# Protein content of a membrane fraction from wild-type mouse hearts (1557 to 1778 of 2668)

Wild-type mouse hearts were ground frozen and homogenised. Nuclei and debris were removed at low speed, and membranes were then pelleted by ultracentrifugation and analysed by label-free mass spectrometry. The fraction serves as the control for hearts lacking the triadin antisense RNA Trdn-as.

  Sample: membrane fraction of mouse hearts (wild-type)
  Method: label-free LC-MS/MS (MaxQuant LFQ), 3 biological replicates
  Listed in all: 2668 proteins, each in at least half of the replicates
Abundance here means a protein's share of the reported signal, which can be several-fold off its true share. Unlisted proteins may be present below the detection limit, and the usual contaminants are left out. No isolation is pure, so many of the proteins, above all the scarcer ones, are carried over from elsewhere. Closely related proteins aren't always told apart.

1557. Sec63 [Q8VHE0]	39 ppm, annotated in: endoplasmic reticulum
1558. Pon2 [Q62086]	39 ppm, annotated in: membrane
1559. Erp29 [P57759]	39 ppm, annotated in: endoplasmic reticulum and melanosome
1560. Cd200 [O54901]	39 ppm, annotated in: cell membrane
1561. Osbp [Q3B7Z2]	39 ppm, annotated in: cytoplasm and cytosol
1562. Ggt5 [Q9Z2A9]	39 ppm, annotated in: membrane
1563. Gfer [P56213]	39 ppm, annotated in: mitochondrion
1564. Tmod1 [P49813]	39 ppm, annotated in: cytoplasm and cytoskeleton
1565. Man2a1 [P27046]	39 ppm, annotated in: Golgi
1566. Acp6 [Q8BP40]	39 ppm, annotated in: mitochondrion
1567. Stxbp3 [Q60770]	39 ppm, annotated in: cytoplasm and cytosol
1568. Adh5 [P28474]	38 ppm, annotated in: cytoplasm
1569. Ighv1-31 [P01756]	38 ppm, found in 2 of 3
1570. Pam [P97467]	38 ppm, annotated in: cytoplasmic vesicle and secretory vesicle membrane
1571. Usp9x [P70398]	38 ppm, annotated in: cytoplasm and cytosol
1572. Itm2b [O89051]	38 ppm, annotated in: Golgi and cell membrane
1573. Nudt19 [P11930]	38 ppm, annotated in: peroxisome
1574. Hsd17b12 [O70503]	38 ppm, annotated in: endoplasmic reticulum
1575. Lgals9 [O08573]	38 ppm, annotated in: cytoplasm and nucleus
1576. Acp1 [Q9D358]	38 ppm, annotated in: cytoplasm
1577. Sec23a [Q01405]	38 ppm, annotated in: cytoplasmic vesicle and copii-coated vesicle membrane
1578. Ifngr2 [Q63953]	38 ppm, found in 2 of 3
1579. Spcs3 [Q6ZWQ7]	38 ppm, annotated in: endoplasmic reticulum
1580. Comtd1 [Q8BIG7]	38 ppm, annotated in: membrane
1581. Armc10 [Q9D0L7]	38 ppm, annotated in: endoplasmic reticulum and mitochondrion
1582. Mpi [Q924M7]	38 ppm, annotated in: cytoplasm
1583. Arpc1a [Q9R0Q6]	38 ppm, annotated in: cytoplasm and cytoskeleton
1584. Mrpl19 [Q9D338]	38 ppm, annotated in: mitochondrion
1585. Snapin [Q9Z266]	38 ppm, annotated in: membrane and cytoplasm
1586. Gimap4 [Q99JY3]	38 ppm, annotated in: cytoplasm and cytosol
1587. Smim12 [Q78RX3]	38 ppm, annotated in: membrane
1588. Adrm1 [Q9JKV1]	38 ppm, annotated in: cytoplasm and nucleus
1589. Snx3 [O70492]	38 ppm, annotated in: early endosome and cytoplasmic vesicle
1590. H2-Ab1 [P14483]	38 ppm, annotated in: membrane
1591. Ralb [Q9JIW9]	38 ppm, annotated in: cell membrane and midbody
1592. Glul [P15105]	38 ppm, annotated in: cytoplasm and cytosol
1593. Ablim1 [Q8K4G5]	38 ppm, annotated in: cytoplasm and cytoskeleton
1594. Smim8 [Q9CQQ0]	38 ppm, annotated in: membrane
1595. Erap1 [Q9EQH2]	38 ppm, annotated in: endoplasmic reticulum
1596. Dnajc13 [G3X922]	38 ppm
1597. Alpl [P09242]	38 ppm, annotated in: cell membrane and extracellular vesicle membrane
1598. Copb1 [Q9JIF7]	38 ppm, annotated in: cytoplasm and Golgi
1599. Cct8 [P42932]	37 ppm, annotated in: cytoplasm and cytoskeleton
1600. Dpysl3 [Q62188]	37 ppm, annotated in: cytoplasm and cell projection
1601. Fam234a [Q8C0Z1]	37 ppm, annotated in: membrane
1602. Emc2 [Q9CRD2]	37 ppm, annotated in: endoplasmic reticulum
1603. Cyp4b1 [Q64462]	37 ppm, annotated in: endoplasmic reticulum and microsome membrane
1604. Rap2c [Q8BU31]	37 ppm, annotated in: cytoplasm and recycling endosome membrane
1605. Eif2a [Q8BJW6]	37 ppm
1606. Septin11/Septin6 [Q8C1B7]	37 ppm, annotated in: cytoplasm and cytoskeleton
1607. Cox15 [Q8BJ03]	37 ppm, annotated in: mitochondrion
1608. Manf [Q9CXI5]	37 ppm, annotated in: secreted and endoplasmic reticulum
1609. Eif4h [Q9WUK2]	37 ppm, annotated in: cytoplasm and perinuclear region
1610. Arpc4 [P59999]	37 ppm, annotated in: cytoplasm and cytoskeleton
1611. Spryd7 [Q3TFQ1]	37 ppm
1612. Hnrnpl [Q8R081]	37 ppm, annotated in: nucleus and nucleoplasm
1613. Rftn1 [Q6A0D4]	37 ppm, annotated in: cell membrane and cytoplasm
1614. Pxdn [Q3UQ28]	37 ppm, annotated in: secreted and extracellular space
1615. Strn3 [Q9ERG2]	37 ppm, annotated in: cytoplasm and membrane
1616. Dnajb11 [Q99KV1]	37 ppm, annotated in: endoplasmic reticulum
1617. Purb [O35295]	37 ppm, annotated in: nucleus
1618. Mpp1 [P70290]	37 ppm, annotated in: cell membrane and cell projection
1619. Lamb2 [Q61292]	36 ppm, annotated in: secreted and extracellular space
1620. Cd151 [O35566]	36 ppm, annotated in: cell membrane
1621. Tm9sf2 [P58021]	36 ppm, annotated in: endosome membrane and Golgi
1622. Mrpl51 [Q9CPY1]	36 ppm, annotated in: mitochondrion
1623. Cd34 [Q64314]	36 ppm, annotated in: membrane
1624. Fkbp1a [P26883]	36 ppm, annotated in: cytoplasm and cytosol
1625. Cops2 [P61202]	36 ppm, annotated in: cytoplasm and nucleus
1626. H1-0 [P10922]	36 ppm, found in 2 of 3, annotated in: nucleus and chromosome
1627. Srp54 [P14576]	36 ppm, annotated in: nucleus and cytoplasm
1628. Agrn [A2ASQ1]	36 ppm, annotated in: synapse and cell membrane
1629. Clasp1 [A5D6Q8]	36 ppm
1630. Fmo5 [P97872]	36 ppm, annotated in: microsome membrane and endoplasmic reticulum
1631. Stip1 [Q60864]	36 ppm, annotated in: cytoplasm and nucleus
1632. Vwa5a [Q99KC8]	36 ppm
1633. Tefm [Q5SSK3]	35 ppm, annotated in: mitochondrion
1634. Sfxn1 [Q99JR1]	35 ppm, annotated in: mitochondrion
1635. Myo18a [Q9JMH9]	35 ppm, annotated in: Golgi and cytoplasm
1636. Emc10 [Q3TAS6]	35 ppm, found in 2 of 3, annotated in: secreted and endoplasmic reticulum
1637. Coro1c [Q9WUM4]	35 ppm, annotated in: cell membrane and cell projection
1638. Kcnq1 [P97414]	35 ppm, found in 2 of 3, annotated in: cell membrane and cytoplasmic vesicle membrane
1639. Ighg1 [P01868]	35 ppm, annotated in: secreted
1640. Slc3a2 [P10852]	35 ppm, annotated in: apical cell membrane and cell membrane
1641. Abcc9 [P70170]	35 ppm, annotated in: membrane
1642. Ncbp2as2 [A0A0J9YTR2]	35 ppm
1643. Myh7 [Q91Z83]	35 ppm, annotated in: cytoplasm and myofibril
1644. Nap1l1 [P28656]	35 ppm, annotated in: nucleus and cytoplasm
1645. Tbl2 [Q9R099]	35 ppm
1646. Pbxip1 [Q3TVI8]	35 ppm, annotated in: cytoplasm and cytoskeleton
1647. Shmt1 [P50431]	34 ppm, annotated in: cytoplasm
1648. Nt5dc3 [Q3UHB1]	34 ppm
1649. Utrn [E9Q6R7]	34 ppm
1650. Cacnb2 [Q8CC27]	34 ppm, annotated in: cell membrane and sarcolemma
1651. Ap3d1 [O54774]	34 ppm, annotated in: cytoplasm and Golgi
1652. Elavl1 [P70372]	34 ppm, annotated in: cytoplasm and nucleus
1653. Flnb [Q80X90]	34 ppm, annotated in: cytoplasm and cell cortex
1654. Abce1 [P61222]	34 ppm, annotated in: cytoplasm and mitochondrion
1655. Paics [Q9DCL9]	34 ppm
1656. Gng2 [P63213]	34 ppm, found in 2 of 3, annotated in: cell membrane
1657. Ilvbl [Q8BU33]	34 ppm, annotated in: endoplasmic reticulum
1658. Tomm40l [Q9CZR3]	34 ppm, annotated in: mitochondrion
1659. Mief2 [Q5NCS9]	34 ppm, annotated in: mitochondrion
1660. Angptl2 [Q9R045]	34 ppm, annotated in: secreted
1661. Cul5 [Q9D5V5]	34 ppm, annotated in: nucleus
1662. Ythdf3 [Q8BYK6]	34 ppm, annotated in: cytoplasm and cytosol
1663. Hnrnpm [Q9D0E1]	34 ppm, annotated in: nucleus
1664. Gba1 [P17439]	34 ppm, annotated in: lysosome
1665. Abhd12 [Q99LR1]	34 ppm, annotated in: endoplasmic reticulum and mitochondrion
1666. Ears2 [Q9CXJ1]	34 ppm, annotated in: mitochondrion
1667. Phyh [O35386]	34 ppm, annotated in: peroxisome
1668. Dsg2 [O55111]	34 ppm, annotated in: cell membrane and cell junction
1669. Mcfd2 [Q8K5B2]	34 ppm, found in 2 of 3, annotated in: endoplasmic reticulum and Golgi
1670. Cd74 [P04441]	34 ppm, annotated in: late endosome and lysosome
1671. Grsf1 [Q8C5Q4]	34 ppm, annotated in: mitochondrion
1672. Taco1 [Q8K0Z7]	34 ppm, annotated in: mitochondrion
1673. Ppp1ca [P62137]	34 ppm, annotated in: cytoplasm and nucleus
1674. Eng [Q63961]	34 ppm, annotated in: cell membrane
1675. Tpd52l2 [Q9CYZ2]	34 ppm
1676. Rer1 [Q9CQU3]	34 ppm, annotated in: Golgi
1677. Tbc1d4 [Q8BYJ6]	33 ppm, annotated in: cytoplasm
1678. Acox3 [Q9EPL9]	33 ppm, annotated in: peroxisome
1679. Mogs [Q80UM7]	33 ppm, annotated in: endoplasmic reticulum
1680. Aldh7a1 [Q9DBF1]	33 ppm, annotated in: cytoplasm and cytosol
1681. Napg [Q9CWZ7]	33 ppm, annotated in: membrane and Golgi
1682. Golga4 [Q91VW5]	33 ppm, annotated in: cytoplasm and Golgi
1683. Vars1 [Q9Z1Q9]	33 ppm
1684. Ubap2l [Q80X50]	33 ppm, annotated in: nucleus and chromosome
1685. Hexa [P29416]	33 ppm, annotated in: lysosome
1686. Atl3 [Q91YH5]	33 ppm, annotated in: endoplasmic reticulum
1687. Phpt1 [Q9DAK9]	33 ppm, annotated in: cytoplasm
1688. Septin8 [Q8CHH9]	33 ppm, annotated in: cytoplasm and cytoskeleton
1689. Atp6v1e1 [P50518]	33 ppm, annotated in: apical cell membrane and cytoplasmic vesicle
1690. Sntb2 [Q61235]	33 ppm, annotated in: membrane and cytoplasmic vesicle
1691. Arf5 [P84084]	33 ppm, annotated in: Golgi and cytoplasm
1692. Golgb1 [E9QAH1]	33 ppm
1693. Pigs [Q6PD26]	33 ppm, annotated in: endoplasmic reticulum
1694. Pi4k2a [Q2TBE6]	33 ppm, annotated in: Golgi and membrane raft
1695. Tom1 [O88746]	33 ppm, annotated in: cytoplasm and endosome membrane
1696. Clcn7 [O70496]	33 ppm, annotated in: lysosome
1697. Pde2a [Q922S4]	33 ppm, annotated in: cytoplasm and mitochondrion
1698. Tagln2 [Q9WVA4]	33 ppm
1699. Dpm1 [O70152]	33 ppm, annotated in: endoplasmic reticulum
1700. Phkg1 [P07934]	33 ppm
1701. Mrps34 [Q9JIK9]	33 ppm, annotated in: mitochondrion
1702. Tmem214 [Q8BM55]	33 ppm, annotated in: endoplasmic reticulum
1703. Rasip1 [Q3U0S6]	33 ppm, annotated in: cytoplasm and perinuclear region
1704. Col1a2 [Q01149]	33 ppm, found in 2 of 3, annotated in: secreted and extracellular space
1705. Creg1 [O88668]	33 ppm, annotated in: secreted
1706. Mrpl54 [Q9CPW3]	33 ppm, annotated in: mitochondrion
1707. Pgam5 [Q8BX10]	32 ppm, annotated in: mitochondrion
1708. Pkp2 [Q9CQ73]	32 ppm, annotated in: nucleus and cell junction
1709. Atp2b4 [Q6Q477]	32 ppm, annotated in: membrane and cell projection
1710. Adh1 [P00329]	32 ppm, annotated in: cytoplasm
1711. Exog [Q8C163]	32 ppm, annotated in: mitochondrion
1712. Nomo1 [Q6GQT9]	32 ppm, annotated in: endoplasmic reticulum
1713. Popdc2 [Q9ES82]	32 ppm, annotated in: membrane and cell membrane
1714. Icam1 [P13597]	32 ppm, annotated in: membrane
1715. Dsp [E9Q557]	32 ppm, annotated in: cell junction and desmosome
1716. Apoc2 [Q05020]	32 ppm, annotated in: secreted
1717. Nqo2 [Q9JI75]	32 ppm, annotated in: cytoplasm
1718. Dnaja4 [Q9JMC3]	32 ppm, annotated in: membrane
1719. Vars2 [Q3U2A8]	32 ppm, annotated in: mitochondrion
1720. Pals2 [Q9JLB0]	32 ppm, annotated in: membrane
1721. Isca1 [Q9D924]	32 ppm, annotated in: mitochondrion
1722. Timm17a [Q9Z0V8]	32 ppm, annotated in: mitochondrion
1723. Rpusd4 [Q9CWX4]	32 ppm, annotated in: mitochondrion and nucleus
1724. Snx27 [Q3UHD6]	32 ppm, found in 2 of 3, annotated in: early endosome membrane and cytoplasm
1725. Eif3e [P60229]	32 ppm, annotated in: cytoplasm and nucleus
1726. Eif3i [Q9QZD9]	32 ppm, annotated in: cytoplasm
1727. Pi4ka [E9Q3L2]	32 ppm, annotated in: cytoplasm and cell membrane
1728. Hnrnpa0 [Q9CX86]	32 ppm, annotated in: nucleus
1729. Nit2 [Q9JHW2]	32 ppm, annotated in: cytoplasm
1730. Cluh [Q5SW19]	32 ppm, annotated in: cytoplasm and cytoplasmic granule
1731. Rcn1 [Q05186]	32 ppm, annotated in: endoplasmic reticulum
1732. Srpra [Q9DBG7]	32 ppm, annotated in: endoplasmic reticulum
1733. Tmem205 [Q91XE8]	31 ppm, annotated in: membrane
1734. Lipe [P54310]	31 ppm, annotated in: cell membrane and membrane
1735. Selenof [Q9ERR7]	31 ppm, annotated in: endoplasmic reticulum
1736. Tprg1l [Q9DBS2]	31 ppm, annotated in: cytoplasmic vesicle and secretory vesicle
1737. Kif1c [O35071]	31 ppm, annotated in: cytoplasm and cytoskeleton
1738. Prkag1 [O54950]	31 ppm
1739. Xpnpep2 [B1AVD1]	31 ppm, found in 2 of 3, annotated in: cell membrane
1740. Sdcbp [O08992]	31 ppm, annotated in: cell junction and focal adhesion
1741. Clpp [O88696]	31 ppm, annotated in: mitochondrion
1742. Map1b [P14873]	31 ppm, annotated in: cytoplasm and cytoskeleton
1743. Gpt [Q8QZR5]	31 ppm, found in 2 of 3, annotated in: cytoplasm
1744. Mrpl38 [Q8K2M0]	31 ppm, annotated in: mitochondrion
1745. Pgls [Q9CQ60]	31 ppm, annotated in: cytoplasm
1746. Vwf [Q8CIZ8]	31 ppm, annotated in: secreted and extracellular space
1747. Cndp2 [Q9D1A2]	31 ppm, annotated in: cytoplasm
1748. F11r [O88792]	31 ppm, annotated in: cell junction and tight junction
1749. Echdc3 [Q9D7J9]	31 ppm, annotated in: mitochondrion
1750. Mia3 [Q8BI84]	31 ppm, annotated in: endoplasmic reticulum
1751. Capn2 [O08529]	31 ppm, annotated in: cytoplasm and cell membrane
1752. Ppox [P51175]	31 ppm, annotated in: mitochondrion
1753. Exoc5 [Q3TPX4]	31 ppm, annotated in: cytoplasm and midbody
1754. Ehhadh [Q9DBM2]	31 ppm, annotated in: peroxisome
1755. Eif3l [Q8QZY1]	31 ppm, annotated in: cytoplasm
1756. Eps15l1 [Q60902]	31 ppm, annotated in: cell membrane and nucleus
1757. Nedd4l [Q8CFI0]	31 ppm, found in 2 of 3, annotated in: cytoplasm and Golgi
1758. Sgpl1 [Q8R0X7]	31 ppm, annotated in: endoplasmic reticulum
1759. Bag5 [Q8CI32]	31 ppm
1760. Cops7a [Q9CZ04]	31 ppm, annotated in: cytoplasm and nucleus
1761. Serpinc1 [P32261]	31 ppm, annotated in: secreted and extracellular space
1762. Clasp2 [Q8BRT1]	30 ppm, annotated in: cytoplasm and cytoskeleton
1763. Klhl41 [A2AUC9]	30 ppm, annotated in: cytoplasm and cytoskeleton
1764. Arcn1 [Q5XJY5]	30 ppm, annotated in: cytoplasm and Golgi
1765. Cdc42bpb [Q7TT50]	30 ppm, annotated in: cytoplasm and cell membrane
1766. Isoc1 [Q91V64]	30 ppm
1767. Mrps18a [Q99N85]	30 ppm, annotated in: mitochondrion
1768. Klc2 [O88448]	30 ppm, annotated in: cytoplasm and cytoskeleton
1769. Hacd3 [Q8K2C9]	30 ppm, annotated in: endoplasmic reticulum
1770. Fyco1 [Q8VDC1]	30 ppm, annotated in: cytoplasmic vesicle and autophagosome
1771. Mrps21 [P58059]	30 ppm, annotated in: mitochondrion
1772. Eif3g [Q9Z1D1]	30 ppm, annotated in: cytoplasm and nucleus
1773. Epn1 [Q80VP1]	30 ppm, annotated in: cytoplasm and cell membrane
1774. Vtn [P29788]	30 ppm, annotated in: secreted and extracellular space
1775. Cbr1 [P48758]	30 ppm, annotated in: cytoplasm
1776. Tns2 [Q8CGB6]	30 ppm, annotated in: cell junction and focal adhesion
1777. Nrp1 [P97333]	30 ppm, annotated in: mitochondrion and cell membrane
1778. Atl2 [Q6PA06]	30 ppm, annotated in: endoplasmic reticulum